Title: LOC100499796 (ATP synthase subunit O, mitochondrial), Glycine max

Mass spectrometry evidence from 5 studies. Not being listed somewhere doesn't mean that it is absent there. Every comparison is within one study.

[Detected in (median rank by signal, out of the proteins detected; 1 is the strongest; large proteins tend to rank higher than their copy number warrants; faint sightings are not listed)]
alternative protein food [rank 360 of 4300 (1 study)]
root [rank 440 of 5500 (1 study)]
radicle [rank 350 of 3100 (1 study)]
seed [rank 650 of 3500 (1 study)]
miso (microbial community with Glycine max) [rank 440 of 1200 (1 study)]
tofu [rank 480 of 1300 (1 study)]